Title: Drosophila melanogaster Unc-112-related protein (Fit1)

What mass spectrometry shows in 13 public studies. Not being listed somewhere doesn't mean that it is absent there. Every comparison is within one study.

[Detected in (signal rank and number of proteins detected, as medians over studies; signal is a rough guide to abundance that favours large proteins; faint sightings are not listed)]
- prepupa; rank 440 of 6900 (1 study)
- larva; rank 710 of 5100 (2 studies, 550 to 860)
- head; rank 1100 of 4600 (4 studies, 380 to 1200)
- whole body; rank 910 of 3100 (3 studies, 830 to 1100)
- female reproductive tract; rank 680 of 1700 (1 study)
- midgut; rank 820 of 1900 (2 studies, 690 to 940)
- testis; rank 1600 of 5700 (1 study)
- male accessory gland; rank 950 of 1600 (1 study)
- S2R+ cells; rank 2700 of 4300 (1 study)